Proteome of non-MAIT CD3+ T cells sorted from human peripheral blood (1 to 258 of 3101)

Conventional T cells were negatively enriched from blood mononuclear cells of healthy adult volunteers. They were then sorted by flow cytometry as CD3+ cells lacking the MAIT markers TCR Vα7.2 and CD161, and analysed as whole-cell lysates by label-free shotgun proteomics. This population mixes CD4+ and CD8+ T cells of naive and memory phenotypes and may include some other unconventional T cells such as γδ T cells.

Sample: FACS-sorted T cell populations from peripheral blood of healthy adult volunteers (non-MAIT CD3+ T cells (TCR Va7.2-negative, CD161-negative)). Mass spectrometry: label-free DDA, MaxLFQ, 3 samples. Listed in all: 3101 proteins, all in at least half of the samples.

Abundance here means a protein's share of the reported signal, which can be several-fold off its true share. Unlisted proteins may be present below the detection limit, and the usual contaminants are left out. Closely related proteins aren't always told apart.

- Actin, cytoplasmic 1 (ACTB)	64000 ppm
- Histone H4 (H4C1)	40000 ppm
- Histone H2A type 2-C (H2AC20/H2AC18)	23000 ppm
- Histone H2B type F-S (H2BC12L/H2BC4/H2BC12/…)	23000 ppm
- Myosin-9 (MYH9)	22000 ppm
- Vimentin (VIM)	21000 ppm
- Histone H1.3 (H1-3)	18000 ppm
- Histone H3.3 (H3-3A)	14000 ppm
- Plastin-2 (LCP1)	12000 ppm
- Coronin-1A (CORO1A)	12000 ppm
- Glyceraldehyde-3-phosphate dehydrogenase (GAPDH)	11000 ppm
- Filamin-A (FLNA)	10000 ppm
- Peptidyl-prolyl cis-trans isomerase A (PPIA)	9400 ppm
- Alpha-enolase (ENO1)	9400 ppm
- Annexin A6 (ANXA6)	8400 ppm
- Thymosin beta-4 (TMSB4X)	8200 ppm
- Moesin (MSN)	7700 ppm
- Profilin-1 (PFN1)	7200 ppm
- Neuroblast differentiation-associated protein AHNAK (AHNAK)	6500 ppm
- Elongation factor 1-alpha 1 (EEF1A1/EEF1A1P5)	6400 ppm
- Phosphoglycerate kinase 1 (PGK1)	6300 ppm
- L-lactate dehydrogenase B chain (LDHB)	6300 ppm
- Triosephosphate isomerase (TPI1)	6100 ppm
- 14-3-3 protein zeta/delta (YWHAZ)	5700 ppm
- Heat shock cognate 71 kDa protein (HSPA8)	5400 ppm
- Annexin A1 (ANXA1)	5000 ppm
- Cofilin-1 (CFL1)	5000 ppm
- Fructose-bisphosphate aldolase A (ALDOA)	4600 ppm
- Pyruvate kinase PKM (PKM)	4500 ppm
- Heterogeneous nuclear ribonucleoproteins A2/B1 (HNRNPA2B1)	4400 ppm
- Elongation factor 2 (EEF2)	4300 ppm
- Heterogeneous nuclear ribonucleoprotein U (HNRNPU)	4100 ppm
- High mobility group protein B1 (HMGB1/HMGB1P1)	4000 ppm
- Talin-1 (TLN1)	4000 ppm
- Heat shock protein HSP 90-alpha (HSP90AA1)	4000 ppm
- Adenylyl cyclase-associated protein 1 (CAP1)	3900 ppm
- Rho GDP-dissociation inhibitor 2 (ARHGDIB)	3900 ppm
- ATP synthase F(1) complex subunit beta, mitochondrial (ATP5F1B)	3900 ppm
- Tubulin beta-4B chain (TUBB4B)	3700 ppm
- Nucleolin (NCL)	3700 ppm
- Lamin-B1 (LMNB1)	3700 ppm
- ATP synthase F(1) complex subunit alpha, mitochondrial (ATP5F1A)	3600 ppm
- Transketolase (TKT)	3400 ppm
- Exportin-2 (CSE1L)	3300 ppm
- Ras-related C3 botulinum toxin substrate 2 (RAC2)	3300 ppm
- Heterogeneous nuclear ribonucleoprotein K (HNRNPK)	3300 ppm
- X-ray repair cross-complementing protein 6 (XRCC6)	3200 ppm
- Calmodulin-3 (CALM3/CALM2/CALM1)	3100 ppm
- Plectin (PLEC)	3000 ppm
- Tubulin alpha-4A chain (TUBA4A)	2900 ppm
- WD repeat-containing protein 1 (WDR1)	2800 ppm
- L-lactate dehydrogenase A chain (LDHA)	2700 ppm
- Deoxynucleoside triphosphate triphosphohydrolase SAMHD1 (SAMHD1)	2700 ppm
- Histone H2A type 1-C (H2AC6/H2AC25/H2AC4)	2700 ppm
- Heterogeneous nuclear ribonucleoprotein M (HNRNPM)	2600 ppm
- X-ray repair cross-complementing protein 5 (XRCC5)	2500 ppm
- Ras GTPase-activating-like protein IQGAP1 (IQGAP1)	2500 ppm
- Ubiquitin-like modifier-activating enzyme 1 (UBA1)	2500 ppm
- Actin-related protein 3 (ACTR3)	2400 ppm
- Spectrin beta chain, non-erythrocytic 1 (SPTBN1)	2400 ppm
- Thymosin beta-10 (TMSB10)	2300 ppm
- Myosin light polypeptide 6 (MYL6)	2300 ppm
- Peroxiredoxin-1 (PRDX1)	2200 ppm
- Histone H2B type 2-E (H2BC21/H2BC11/H2BC3)	2200 ppm
- 60 kDa heat shock protein, mitochondrial (HSPD1)	2200 ppm
- Histone H1.5 (H1-5)	2200 ppm
- Spectrin alpha chain, non-erythrocytic 1 (SPTAN1)	2100 ppm
- Hematopoietic lineage cell-specific protein (HCLS1)	2100 ppm
- Transgelin-2 (TAGLN2)	2100 ppm
- Prothymosin alpha (PTMA)	2000 ppm
- Annexin A2 (ANXA2/ANXA2P2)	2000 ppm
- Heterogeneous nuclear ribonucleoprotein D0 (HNRNPD)	2000 ppm
- Phosphoglycerate mutase 1 (PGAM1)	2000 ppm
- Alpha-actinin-4 (ACTN4)	2000 ppm
- Receptor-type tyrosine-protein phosphatase C (PTPRC)	2000 ppm
- Heterogeneous nuclear ribonucleoproteins C1/C2 (HNRNPC)	2000 ppm
- Malate dehydrogenase, mitochondrial (MDH2)	1900 ppm
- 14-3-3 protein beta/alpha (YWHAB)	1900 ppm
- Histone H1.2 (H1-2)	1900 ppm, found in 2 of 3
- 116 kDa U5 small nuclear ribonucleoprotein component (EFTUD2)	1900 ppm
- Heterochromatin protein 1-binding protein 3 (HP1BP3)	1900 ppm
- Actin-related protein 2/3 complex subunit 1B (ARPC1B)	1800 ppm
- Poly [ADP-ribose] polymerase 1 (PARP1)	1800 ppm
- Heterogeneous nuclear ribonucleoprotein A1 (HNRNPA1/HNRNPA1L2)	1800 ppm
- Protein disulfide-isomerase A3 (PDIA3)	1700 ppm
- Alpha-actinin-1 (ACTN1)	1700 ppm
- Transaldolase (TALDO1)	1700 ppm
- SH3 domain-binding glutamic acid-rich-like protein 3 (SH3BGRL3)	1700 ppm
- Coactosin-like protein (COTL1)	1700 ppm
- DNA-dependent protein kinase catalytic subunit (PRKDC)	1700 ppm
- High mobility group protein B2 (HMGB2)	1700 ppm
- Malate dehydrogenase, cytoplasmic (MDH1)	1700 ppm
- Transitional endoplasmic reticulum ATPase (VCP)	1700 ppm
- Lymphocyte-specific protein 1 (LSP1)	1600 ppm
- Pro-interleukin-16 (IL16)	1600 ppm
- Polypyrimidine tract-binding protein 1 (PTBP1)	1600 ppm
- Endoplasmic reticulum chaperone BiP (HSPA5)	1600 ppm
- Core histone macro-H2A.1 (MACROH2A1)	1600 ppm
- Probable ATP-dependent RNA helicase DDX17 (DDX17)	1600 ppm
- Dedicator of cytokinesis protein 8 (DOCK8)	1600 ppm
- Large ribosomal subunit protein uL4 (RPL4)	1500 ppm
- Protein S100-A4 (S100A4)	1500 ppm
- Heat shock protein HSP 90-beta (HSP90AB1)	1500 ppm
- Small ribosomal subunit protein uS2 (RPSA)	1400 ppm
- Proteasome activator complex subunit 1 (PSME1)	1400 ppm
- Lamin-B2 (LMNB2)	1400 ppm
- Small ribosomal subunit protein eS1 (RPS3A)	1400 ppm
- Phosphatidylethanolamine-binding protein 1 (PEBP1)	1400 ppm
- Small ribosomal subunit protein RACK1 (RACK1)	1400 ppm
- Glutamate dehydrogenase 1, mitochondrial (GLUD1/GLUD2)	1400 ppm
- Superoxide dismutase [Cu-Zn] (SOD1)	1400 ppm
- Ubiquitin-ribosomal protein eS31 fusion protein (RPS27A/UBA52/UBB/…)	1400 ppm
- Methyl-CpG-binding protein 2 (MECP2)	1300 ppm
- Poly(rC)-binding protein 1 (PCBP1)	1300 ppm
- Heterogeneous nuclear ribonucleoprotein A3 (HNRNPA3)	1300 ppm
- GTP-binding nuclear protein Ran (RAN)	1300 ppm
- Small ribosomal subunit protein uS3 (RPS3)	1300 ppm
- GTPase IMAP family member 4 (GIMAP4)	1300 ppm
- DNA repair nuclease/redox regulator APEX1 (APEX1)	1300 ppm
- Protein S100-A6 (S100A6)	1300 ppm
- Proteasome activator complex subunit 2 (PSME2)	1300 ppm
- Clathrin heavy chain 1 (CLTC)	1300 ppm
- Rho GDP-dissociation inhibitor 1 (ARHGDIA)	1200 ppm
- Nuclear mitotic apparatus protein 1 (NUMA1)	1200 ppm
- ATP-dependent RNA helicase A (DHX9)	1200 ppm
- Ezrin (EZR)	1200 ppm
- Glucose-6-phosphate isomerase (GPI)	1200 ppm
- Lamina-associated polypeptide 2, isoform alpha (TMPO)	1200 ppm
- Splicing factor, proline- and glutamine-rich (SFPQ)	1200 ppm
- Large ribosomal subunit protein uL30 (RPL7)	1200 ppm
- Interleukin enhancer-binding factor 3 (ILF3)	1200 ppm
- LIM and SH3 domain protein 1 (LASP1)	1200 ppm
- Peroxiredoxin-6 (PRDX6)	1200 ppm
- Tropomyosin alpha-3 chain (TPM3)	1200 ppm
- Actin-related protein 2 (ACTR2)	1200 ppm
- Heterogeneous nuclear ribonucleoprotein L (HNRNPL)	1200 ppm
- Chloride intracellular channel protein 1 (CLIC1)	1200 ppm
- Large ribosomal subunit protein P2 (RPLP2)	1200 ppm
- 10 kDa heat shock protein, mitochondrial (HSPE1)	1100 ppm
- Large ribosomal subunit protein uL10 (RPLP0/RPLP0P6)	1100 ppm
- Ena/VASP-like protein (EVL)	1100 ppm
- Myosin regulatory light chain 12A (MYL12A/MYL12B/MYL9)	1100 ppm
- Hexokinase-1 (HK1)	1100 ppm
- Actin-related protein 2/3 complex subunit 4 (ARPC4)	1100 ppm
- Non-POU domain-containing octamer-binding protein (NONO)	1100 ppm
- Neutral alpha-glucosidase AB (GANAB)	1100 ppm
- Histone H1.10 (H1-10)	1100 ppm
- T-complex protein 1 subunit theta (CCT8)	1100 ppm
- Parkinson disease protein 7 (PARK7)	1100 ppm
- Tropomyosin alpha-4 chain (TPM4)	1100 ppm
- T-complex protein 1 subunit beta (CCT2)	1100 ppm
- Cell division control protein 42 homolog (CDC42)	1100 ppm
- Peroxiredoxin-2 (PRDX2)	1100 ppm
- Large ribosomal subunit protein eL8 (RPL7A)	1100 ppm
- Actin-related protein 2/3 complex subunit 2 (ARPC2)	1100 ppm
- Elongation factor Tu, mitochondrial (TUFM)	1100 ppm
- T-complex protein 1 subunit gamma (CCT3)	1000 ppm
- F-actin-capping protein subunit beta (CAPZB)	1000 ppm
- Tyrosine-protein phosphatase non-receptor type 12 (PTPN12)	1000 ppm, found in 2 of 3
- rRNA 2'-O-methyltransferase fibrillarin (FBL)	1000 ppm
- F-actin-capping protein subunit alpha-1 (CAPZA1)	1000 ppm
- Eukaryotic initiation factor 4A-II (EIF4A2)	1000 ppm
- Cytoplasmic dynein 1 heavy chain 1 (DYNC1H1)	1000 ppm
- Calponin-2 (CNN2)	1000 ppm
- Tubulin beta chain (TUBB)	990 ppm
- Small ribosomal subunit protein eS8 (RPS8)	990 ppm
- Nucleophosmin (NPM1)	990 ppm
- Small ribosomal subunit protein uS15 (RPS13)	990 ppm
- Small ribosomal subunit protein uS13 (RPS18)	980 ppm
- Septin-9 (SEPTIN9)	980 ppm
- Na(+)/H(+) exchange regulatory cofactor NHE-RF1 (NHERF1)	980 ppm
- Large ribosomal subunit protein eL6 (RPL6)	970 ppm
- Spliceosome RNA helicase DDX39B (DDX39B)	970 ppm
- Extended synaptotagmin-1 (ESYT1)	970 ppm
- Testin (TES)	960 ppm
- Heterogeneous nuclear ribonucleoprotein F (HNRNPF)	960 ppm
- Small ribosomal subunit protein uS4 (RPS9)	960 ppm
- Rab GDP dissociation inhibitor beta (GDI2)	950 ppm
- T-complex protein 1 subunit zeta (CCT6A)	940 ppm
- Serpin B9 (SERPINB9)	930 ppm
- Tubulin alpha-1B chain (TUBA1B)	930 ppm
- Heterogeneous nuclear ribonucleoprotein Q (SYNCRIP)	930 ppm
- ADP/ATP translocase 3 (SLC25A6)	910 ppm
- Bifunctional purine biosynthesis protein ATIC (ATIC)	910 ppm
- Actin-related protein 2/3 complex subunit 3 (ARPC3)	910 ppm
- Unconventional myosin-Ig (MYO1G)	900 ppm
- Glutathione S-transferase P (GSTP1)	880 ppm
- Histone H2A.V (H2AZ2/H2AZ1)	870 ppm
- RNA-binding motif protein, X chromosome (RBMX)	870 ppm
- Septin-7 (SEPTIN7)	850 ppm
- Glia maturation factor gamma (GMFG)	850 ppm
- T-complex protein 1 subunit alpha (TCP1)	850 ppm
- Isocitrate dehydrogenase [NADP], mitochondrial (IDH2)	840 ppm
- Prelamin-A/C (LMNA)	840 ppm
- Large ribosomal subunit protein eL13 (RPL13)	840 ppm
- T-complex protein 1 subunit delta (CCT4)	840 ppm
- Nucleolar protein 56 (NOP56)	840 ppm
- Small ribosomal subunit protein uS7 (RPS5)	840 ppm
- Far upstream element-binding protein 1 (FUBP1)	830 ppm
- Aconitate hydratase, mitochondrial (ACO2)	830 ppm
- Ras-related protein Rap-1b (RAP1B/RAP1BL)	830 ppm
- Signal transducer and activator of transcription 1-alpha/beta (STAT1)	830 ppm
- Small ribosomal subunit protein eS4, X isoform (RPS4X)	830 ppm
- Prohibitin-2 (PHB2)	830 ppm
- Fructose-bisphosphate aldolase C (ALDOC)	810 ppm
- Endoplasmin (HSP90B1)	810 ppm
- Calreticulin (CALR)	810 ppm
- Actin-related protein 2/3 complex subunit 5 (ARPC5)	810 ppm
- Small ribosomal subunit protein uS5 (RPS2)	800 ppm
- Stress-70 protein, mitochondrial (HSPA9)	790 ppm
- Protein SET (SET/SETSIP)	790 ppm
- Protein disulfide-isomerase (P4HB)	780 ppm
- SUN domain-containing protein 2 (SUN2)	780 ppm
- Matrin-3 (MATR3)	770 ppm
- Trifunctional enzyme subunit alpha, mitochondrial (HADHA)	770 ppm
- EH domain-containing protein 1 (EHD1)	770 ppm
- Annexin A5 (ANXA5)	760 ppm
- Peptidyl-prolyl cis-trans isomerase B (PPIB)	760 ppm
- Guanine nucleotide-binding protein G(i) subunit alpha-2 (GNAI2)	760 ppm
- Fermitin family homolog 3 (FERMT3)	760 ppm
- Stress-induced-phosphoprotein 1 (STIP1)	750 ppm
- Citrate synthase, mitochondrial (CS)	750 ppm
- Twinfilin-2 (TWF2)	750 ppm
- T-complex protein 1 subunit epsilon (CCT5)	750 ppm
- Septin-1 (SEPTIN1)	750 ppm
- Heat shock 70 kDa protein 1B (HSPA1B/HSPA1A)	740 ppm
- Small ribosomal subunit protein uS17 (RPS11)	730 ppm
- Heterogeneous nuclear ribonucleoprotein R (HNRNPR)	730 ppm
- Tyrosine-protein phosphatase non-receptor type 6 (PTPN6)	730 ppm
- Small ribosomal subunit protein eS19 (RPS19)	730 ppm
- Rho guanine nucleotide exchange factor 1 (ARHGEF1)	730 ppm
- Leukocyte elastase inhibitor (SERPINB1)	720 ppm
- Nucleolar protein 58 (NOP58)	720 ppm
- Leukotriene A-4 hydrolase (LTA4H)	710 ppm
- Macrophage migration inhibitory factor (MIF)	710 ppm
- 3-hydroxyacyl-CoA dehydrogenase type-2 (HSD17B10)	710 ppm
- Proliferation-associated protein 2G4 (PA2G4)	710 ppm
- Importin subunit beta-1 (KPNB1)	710 ppm
- Prohibitin 1 (PHB1)	710 ppm
- Large ribosomal subunit protein eL18 (RPL18)	710 ppm
- Small ribosomal subunit protein eS7 (RPS7)	710 ppm
- Large ribosomal subunit protein uL3 (RPL3)	700 ppm
- E3 ubiquitin-protein ligase RNF213 (RNF213)	700 ppm
- Transcription intermediary factor 1-beta (TRIM28)	700 ppm
- T-complex protein 1 subunit eta (CCT7)	700 ppm
- SH3 domain-containing kinase-binding protein 1 (SH3KBP1)	690 ppm
- HLA class I histocompatibility antigen, A alpha chain (HLA-A)	690 ppm
- ADP-ribosylation factor 1 (ARF1/ARF3)	690 ppm
- Serine/arginine-rich splicing factor 1 (SRSF1)	680 ppm
- Nuclear pore complex protein Nup205 (NUP205)	680 ppm
- Small ribosomal subunit protein eS6 (RPS6)	680 ppm
- Eukaryotic translation initiation factor 3 subunit A (EIF3A)	670 ppm
- Glyoxalase domain-containing protein 4 (GLOD4)	670 ppm
- Heterogeneous nuclear ribonucleoprotein H (HNRNPH1)	670 ppm
- Large ribosomal subunit protein uL16 (RPL10)	660 ppm
- Aspartate aminotransferase, mitochondrial (GOT2)	660 ppm
- Septin-6 (SEPTIN6)	650 ppm
- Nucleosome assembly protein 1-like 4 (NAP1L4)	650 ppm

Cytoskeletal proteins rank highest, with actin, myosin-9, vimentin and filamin-A near the top alongside core histones and glycolytic enzymes, as expected for small resting lymphocytes. Several leukocyte-enriched actin regulators also rank high, including plastin-2, coronin-1A, RAC2 and Rho GDP-dissociation inhibitor 2.